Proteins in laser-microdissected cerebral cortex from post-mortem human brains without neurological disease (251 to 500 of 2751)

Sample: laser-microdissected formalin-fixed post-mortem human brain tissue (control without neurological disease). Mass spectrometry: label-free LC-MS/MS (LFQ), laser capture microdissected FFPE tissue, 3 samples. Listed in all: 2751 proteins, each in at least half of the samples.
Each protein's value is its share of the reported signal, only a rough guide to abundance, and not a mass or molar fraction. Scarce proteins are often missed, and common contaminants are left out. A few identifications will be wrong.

251. Actin-related protein 2/3 complex subunit 4 (ARPC4)	0.063%
252. Glutathione S-transferase Mu 3 (GSTM3)	0.063%
253. Acyl-CoA-binding protein (DBI)	0.063%
254. Secernin-1 (SCRN1)	0.063%
255. S-adenosylhomocysteine hydrolase-like protein 1 (AHCYL1)	0.062%
256. Dihydrolipoyl dehydrogenase, mitochondrial (DLD)	0.062%
257. Glutamine amidotransferase-like class 1 domain-containing protein 3, mitochondrial (GATD3)	0.062%
258. NADH dehydrogenase [ubiquinone] iron-sulfur protein 3, mitochondrial (NDUFS3)	0.062%
259. Coronin-1A (CORO1A)	0.062%
260. V-type proton ATPase subunit H (ATP6V1H)	0.061%
261. Guanine nucleotide-binding protein G(I)/G(S)/G(O) subunit gamma-2 (GNG2)	0.061%
262. Leukocyte surface antigen CD47 (CD47)	0.061%
263. Guanine nucleotide-binding protein G(I)/G(S)/G(O) subunit gamma-7 (GNG7)	0.061%
264. Ubiquitin-like modifier-activating enzyme 1 (UBA1)	0.061%
265. Gelsolin (GSN)	0.06%
266. Plectin (PLEC)	0.06%
267. Clathrin coat assembly protein AP180 (SNAP91)	0.06%
268. Glutathione S-transferase LANCL1 (LANCL1)	0.06%
269. 26S proteasome non-ATPase regulatory subunit 14 (PSMD14)	0.059%
270. Dihydrolipoyllysine-residue acetyltransferase component of pyruvate dehydrogenase complex, mitochondrial (DLAT)	0.059%
271. Histone H1.0 (H1-0)	0.058%
272. Neuronal growth regulator 1 (NEGR1)	0.058%
273. V-type proton ATPase subunit E 1 (ATP6V1E1)	0.058%
274. Beta-soluble NSF attachment protein (NAPB)	0.057%
275. AP-2 complex subunit alpha-1 (AP2A1)	0.057%
276. Receptor-type tyrosine-protein phosphatase zeta (PTPRZ1)	0.057%
277. Guanine nucleotide-binding protein G(i) subunit alpha-2 (GNAI2)	0.057%
278. NADH dehydrogenase [ubiquinone] 1 beta subcomplex subunit 4 (NDUFB4)	0.057%
279. Paralemmin-1 (PALM)	0.057%
280. Cytochrome c1, heme protein, mitochondrial (CYC1)	0.056%
281. Pyruvate dehydrogenase E1 component subunit alpha, somatic form, mitochondrial (PDHA1)	0.056%
282. Nucleolin (NCL)	0.056%
283. Plasma membrane calcium-transporting ATPase 4 (ATP2B4)	0.055%
284. Isocitrate dehydrogenase [NAD] subunit gamma, mitochondrial (IDH3G)	0.055%
285. Dual specificity mitogen-activated protein kinase kinase 1 (MAP2K1)	0.055%
286. ATP synthase subunit epsilon-like protein, mitochondrial (ATP5F1EP2/ATP5F1E)	0.054%
287. Nucleoside diphosphate kinase B (NME2/NME2P1)	0.054%
288. Hypoxanthine-guanine phosphoribosyltransferase (HPRT1)	0.054%
289. Synaptotagmin-1 (SYT1)	0.054%
290. Clathrin light chain A (CLTA)	0.054%
291. Protein S100-A13 (S100A13)	0.054%
292. Synaptogyrin-1 (SYNGR1)	0.053%
293. Protein S100-B (S100B)	0.053%
294. Synaptojanin-1 (SYNJ1)	0.053%
295. Cytosolic non-specific dipeptidase (CNDP2)	0.053%
296. Neuron-specific calcium-binding protein hippocalcin (HPCA)	0.053%
297. Band 4.1-like protein 1 (EPB41L1)	0.053%
298. Phytanoyl-CoA hydroxylase-interacting protein (PHYHIP)	0.052%
299. Thymosin beta-4 (TMSB4X)	0.052%
300. Fibroblast growth factor 12 (FGF12)	0.052%
301. Succinate-semialdehyde dehydrogenase, mitochondrial (ALDH5A1)	0.052%
302. Dynein light chain 2, cytoplasmic (DYNLL2)	0.052%
303. Isocitrate dehydrogenase [NAD] subunit alpha, mitochondrial (IDH3A)	0.052%
304. Oxidation resistance protein 1 (OXR1)	0.052%
305. ATP synthase F(1) complex subunit gamma, mitochondrial (ATP5F1C)	0.052%
306. Vimentin (VIM)	0.051%
307. Astrocytic phosphoprotein PEA-15 (PEA15)	0.051%
308. Cytoplasmic FMR1-interacting protein 2 (CYFIP2)	0.051%
309. Protein AHNAK2 (AHNAK2)	0.05%
310. T-complex protein 1 subunit gamma (CCT3)	0.05%
311. Protein-L-isoaspartate(D-aspartate) O-methyltransferase (PCMT1)	0.049%
312. Protein bassoon (BSN)	0.049%
313. WD repeat-containing protein 1 (WDR1)	0.048%
314. Guanine nucleotide-binding protein subunit beta-5 (GNB5)	0.048%
315. Amino acid transporter heavy chain SLC3A2 (SLC3A2)	0.048%
316. Exocyst complex component 6B (EXOC6B)	0.048%
317. NADH dehydrogenase [ubiquinone] flavoprotein 1, mitochondrial (NDUFV1)	0.047%
318. NAD-dependent protein deacetylase sirtuin-2 (SIRT2)	0.047%
319. Pyridoxal kinase (PDXK)	0.047%
320. F-actin-capping protein subunit alpha-2 (CAPZA2)	0.047%
321. Endoplasmic reticulum chaperone BiP (HSPA5)	0.047%
322. Annexin A6 (ANXA6)	0.047%
323. Fumarate hydratase, mitochondrial (FH)	0.047%
324. Chronophin (PDXP)	0.047%
325. Serine/threonine-protein kinase PAK 1 (PAK1)	0.047%
326. Mitochondrial glutamate carrier 1 (SLC25A22)	0.047%
327. Electrogenic aspartate/glutamate antiporter SLC25A12, mitochondrial (SLC25A12)	0.047%
328. CaM kinase-like vesicle-associated protein (CAMKV)	0.047%
329. Cytosolic acyl coenzyme A thioester hydrolase (ACOT7)	0.046%
330. NADH dehydrogenase [ubiquinone] flavoprotein 2, mitochondrial (NDUFV2)	0.046%
331. Prosaposin (PSAP)	0.046%
332. Sideroflexin-1 (SFXN1)	0.046%
333. Pyruvate dehydrogenase E1 component subunit beta, mitochondrial (PDHB)	0.046%
334. Glycogen phosphorylase, muscle form (PYGM)	0.046%
335. Cell adhesion molecule 3 (CADM3)	0.045%
336. Plasma membrane calcium-transporting ATPase 1 (ATP2B1)	0.045%
337. Oligodendrocyte-myelin glycoprotein (OMG)	0.045%
338. Microtubule-associated protein 1 light chain 3 alpha (MAP1LC3A)	0.045%
339. Neural cell adhesion molecule L1 (L1CAM)	0.045%
340. Puromycin-sensitive aminopeptidase (NPEPPS)	0.045%
341. Synaptic vesicle glycoprotein 2A (SV2A)	0.045%
342. Opioid-binding protein/cell adhesion molecule (OPCML)	0.045%
343. Protein NDRG2 (NDRG2)	0.044%
344. V-type proton ATPase subunit G 2 (ATP6V1G2)	0.044%
345. Claudin-11 (CLDN11)	0.044%
346. Glia maturation factor beta (GMFB)	0.044%
347. Reticulon-4 (RTN4)	0.043%
348. Ras-related protein Rab-5C (RAB5C)	0.043%
349. Protein MAL2 (MAL2)	0.043%
350. Adenylate kinase isoenzyme 1 (AK1)	0.043%
351. NADH dehydrogenase [ubiquinone] iron-sulfur protein 2, mitochondrial (NDUFS2)	0.043%
352. Small ribosomal subunit protein uS2 (RPSA)	0.042%
353. Sorcin (SRI)	0.042%
354. Cytoplasmic dynein 1 heavy chain 1 (DYNC1H1)	0.042%
355. Neurofilament heavy polypeptide (NEFH)	0.042%
356. Endoplasmin (HSP90B1)	0.042%
357. MICOS complex subunit MIC60 (IMMT)	0.041%
358. Methylmalonate-semialdehyde/malonate-semialdehyde dehydrogenase [acylating], mitochondrial (ALDH6A1)	0.041%
359. Single-stranded DNA-binding protein, mitochondrial (SSBP1)	0.041%
360. Guanine nucleotide-binding protein G(q) subunit alpha (GNAQ)	0.041%
361. Dihydropyrimidinase-related protein 4 (DPYSL4)	0.041%
362. PHD finger protein 24 (PHF24)	0.041%
363. Peptidyl-prolyl cis-trans isomerase NIMA-interacting 1 (PIN1)	0.041%
364. Non-selective voltage-gated ion channel VDAC3 (VDAC3)	0.041%
365. Neuroplastin (NPTN)	0.041%
366. Myc box-dependent-interacting protein 1 (BIN1)	0.041%
367. SH3 domain-binding glutamic acid-rich-like protein 3 (SH3BGRL3)	0.041%
368. Nck-associated protein 1 (NCKAP1)	0.041%
369. Protein NipSnap homolog 1 (NIPSNAP1)	0.041%
370. Hyaluronan and proteoglycan link protein 2 (HAPLN2)	0.04%
371. Dynamin-like GTPase OPA1, mitochondrial (OPA1)	0.04%
372. Glutathione S-transferase P (GSTP1)	0.04%
373. ProSAAS (PCSK1N)	0.04%
374. Heat shock protein beta-1 (HSPB1)	0.04%
375. NADH dehydrogenase [ubiquinone] 1 beta subcomplex subunit 10 (NDUFB10)	0.04%
376. Heat shock 70 kDa protein 4 (HSPA4)	0.04%
377. Disks large homolog 4 (DLG4)	0.04%
378. T-complex protein 1 subunit delta (CCT4)	0.04%
379. Fatty acid-binding protein, heart (FABP3)	0.04%
380. Clusterin (CLU)	0.039%
381. Amine oxidase [flavin-containing] B (MAOB)	0.039%
382. NAD(P) transhydrogenase, mitochondrial (NNT)	0.039%
383. 2-oxoglutarate dehydrogenase complex component E1 (OGDH)	0.039%
384. Beta-adducin (ADD2)	0.039%
385. NADH dehydrogenase [ubiquinone] 1 alpha subcomplex subunit 6 (NDUFA6)	0.039%
386. Carbonic anhydrase 2 (CA2)	0.039%
387. EH domain-containing protein 3 (EHD3)	0.039%
388. Neuronal cell adhesion molecule (NRCAM)	0.039%
389. Apolipoprotein E (APOE)	0.039%
390. Hsc70-interacting protein (ST13/ST13P4)	0.039%
391. Septin-2 (SEPTIN2)	0.039%
392. Transcriptional activator protein Pur-alpha (PURA)	0.039%
393. Heterogeneous nuclear ribonucleoprotein K (HNRNPK)	0.039%
394. Cytochrome b-c1 complex subunit 7 (UQCRB)	0.038%
395. Neurochondrin (NCDN)	0.038%
396. Vacuolar protein sorting-associated protein 35 (VPS35)	0.038%
397. Galectin-1 (LGALS1)	0.038%
398. Cystatin-B (CSTB)	0.038%
399. Succinate--CoA ligase [ADP-forming] subunit beta, mitochondrial (SUCLA2)	0.038%
400. F-box only protein 2 (FBXO2)	0.038%
401. cAMP-dependent protein kinase type II-beta regulatory subunit (PRKAR2B)	0.038%
402. Guanine nucleotide-binding protein G(I)/G(S)/G(O) subunit gamma-3 (GNG3)	0.037%
403. Actin-related protein 2/3 complex subunit 3 (ARPC3)	0.037%
404. Kelch repeat and BTB domain-containing protein 11 (KBTBD11)	0.037%
405. Putative beta-actin-like protein 3 (POTEKP)	0.037%
406. Synaptic vesicle glycoprotein 2B (SV2B)	0.037%
407. Homer protein homolog 1 (HOMER1)	0.037%
408. Dynamin-3 (DNM3)	0.037%
409. Protein disulfide-isomerase A3 (PDIA3)	0.037%
410. Cytochrome b-c1 complex subunit 8 (UQCRQ)	0.037%
411. Atlastin-1 (ATL1)	0.037%
412. Tubulin beta-2B chain (TUBB2B)	0.037%
413. Dynamin-1-like protein (DNM1L)	0.037%
414. Microtubule-associated protein RP/EB family member 3 (MAPRE3)	0.037%
415. GTP-binding nuclear protein Ran (RAN)	0.036%
416. Acetyl-CoA acetyltransferase, mitochondrial (ACAT1)	0.036%
417. Succinate dehydrogenase [ubiquinone] flavoprotein subunit, mitochondrial (SDHA)	0.036%
418. Septin-9 (SEPTIN9)	0.036%
419. 4-trimethylaminobutyraldehyde dehydrogenase (ALDH9A1)	0.036%
420. Guanine deaminase (GDA)	0.036%
421. Isocitrate dehydrogenase [NAD] subunit beta, mitochondrial (IDH3B)	0.036%
422. Elongation factor 1-gamma (EEF1G)	0.036%
423. Myosin light polypeptide 6 (MYL6)	0.036%
424. T-complex protein 1 subunit eta (CCT7)	0.036%
425. PH and SEC7 domain-containing protein 3 (PSD3)	0.036%
426. (3R)-3-hydroxyacyl-CoA dehydrogenase (HSD17B8)	0.036%
427. Cell cycle exit and neuronal differentiation protein 1 (CEND1)	0.036%
428. Tropomodulin-2 (TMOD2)	0.036%
429. Cyclin-dependent kinase 5 (CDK5)	0.036%
430. Intermembrane lipid transfer protein VPS13C (VPS13C)	0.035%
431. Aldo-keto reductase family 1 member B1 (AKR1B1)	0.035%
432. Large ribosomal subunit protein uL30 (RPL7)	0.035%
433. Superoxide dismutase [Mn], mitochondrial (SOD2)	0.035%
434. Gamma-synuclein (SNCG)	0.035%
435. Alanine--tRNA ligase, cytoplasmic (AARS1)	0.035%
436. cAMP-dependent protein kinase catalytic subunit beta (PRKACB)	0.035%
437. Serine/threonine-protein kinase DCLK1 (DCLK1)	0.035%
438. Mitogen-activated protein kinase 3 (MAPK3)	0.035%
439. T-complex protein 1 subunit theta (CCT8)	0.035%
440. D-3-phosphoglycerate dehydrogenase (PHGDH)	0.035%
441. Rho-related GTP-binding protein RhoB (RHOB)	0.035%
442. Hydroxyacylglutathione hydrolase, mitochondrial (HAGH)	0.035%
443. Elongation factor 2 (EEF2)	0.035%
444. Glutathione S-transferase omega-1 (GSTO1)	0.035%
445. Sarcoplasmic/endoplasmic reticulum calcium ATPase 2 (ATP2A2)	0.034%
446. Adenylyl cyclase-associated protein 2 (CAP2)	0.034%
447. Ras-related protein Rab-2A (RAB2A)	0.034%
448. GTPase HRas (HRAS)	0.034%
449. Fatty acid-binding protein, brain (FABP7)	0.034%
450. NADH-cytochrome b5 reductase 3 (CYB5R3)	0.034%
451. CB1 cannabinoid receptor-interacting protein 1 (CNRIP1)	0.034%
452. Electron transfer flavoprotein subunit beta (ETFB)	0.034%
453. Eukaryotic translation initiation factor 3 subunit G (EIF3G)	0.034%
454. Peptidyl-prolyl cis-trans isomerase FKBP1A (FKBP1A)	0.034%
455. Neurexin-3 (NRXN3)	0.034%
456. Large ribosomal subunit protein uL2 (RPL8)	0.033%
457. Ras-related protein Ral-A (RALA)	0.033%
458. Rab GDP dissociation inhibitor beta (GDI2)	0.033%
459. Guanine nucleotide-binding protein G(I)/G(S)/G(O) subunit gamma-12 (GNG12)	0.033%
460. Ubiquitin-conjugating enzyme E2 variant 1 (UBE2V1)	0.033%
461. Quinone oxidoreductase (CRYZ)	0.033%
462. Methanethiol oxidase (SELENBP1)	0.033%
463. Alpha-centractin (ACTR1A)	0.033%
464. Dematin (DMTN)	0.033%
465. A-type potassium channel modulatory protein DPP6 (DPP6)	0.033%
466. Protein SCAI (SCAI)	0.033%
467. Mitochondrial-processing peptidase subunit beta (PMPCB)	0.033%
468. Ras-related protein Rab-7a (RAB7A)	0.033%
469. Phosphatidylinositol 4-kinase alpha (PI4KA)	0.033%
470. Annexin A5 (ANXA5)	0.033%
471. Destrin (DSTN)	0.033%
472. Ras-related protein Rap-2a (RAP2A)	0.032%
473. NADH dehydrogenase [ubiquinone] 1 alpha subcomplex subunit 8 (NDUFA8)	0.032%
474. 4-aminobutyrate aminotransferase, mitochondrial (ABAT)	0.032%
475. ADP-ribosylation factor 5 (ARF5)	0.032%
476. Adipocyte plasma membrane-associated protein (APMAP)	0.032%
477. Myelin-associated glycoprotein (MAG)	0.032%
478. Ras-related protein Rap-1A (RAP1A)	0.031%
479. T-complex protein 1 subunit alpha (TCP1)	0.031%
480. Lactoylglutathione lyase (GLO1)	0.031%
481. Large ribosomal subunit protein eL18 (RPL18)	0.031%
482. Unconventional myosin-Va (MYO5A)	0.031%
483. Clathrin light chain B (CLTB)	0.031%
484. Histone H1.4 (H1-4)	0.031%
485. Actin-related protein 2/3 complex subunit 5-like protein (ARPC5L)	0.031%
486. Reticulon-1 (RTN1)	0.031%
487. T-complex protein 1 subunit beta (CCT2)	0.031%
488. Glucose 1,6-bisphosphate synthase (PGM2L1)	0.03%
489. Tropomyosin alpha-3 chain (TPM3)	0.03%
490. Proteasome subunit alpha type-1 (PSMA1)	0.03%
491. LIM and SH3 domain protein 1 (LASP1)	0.03%
492. Cell adhesion molecule 2 (CADM2)	0.03%
493. Hepatic and glial cell adhesion molecule (HEPACAM)	0.03%
494. NADH dehydrogenase [ubiquinone] 1 alpha subcomplex subunit 9, mitochondrial (NDUFA9)	0.03%
495. Abl interactor 2 (ABI2)	0.03%
496. Probable proton-coupled zinc antiporter SLC30A3 (SLC30A3)	0.03%
497. Synapsin-3 (SYN3)	0.03%
498. NADH dehydrogenase [ubiquinone] 1 alpha subcomplex subunit 2 (NDUFA2)	0.03%
499. NADH dehydrogenase [ubiquinone] 1 beta subcomplex subunit 9 (NDUFB9)	0.03%
500. Dystrophia myotonica WD repeat-containing protein (DMWD)	0.03%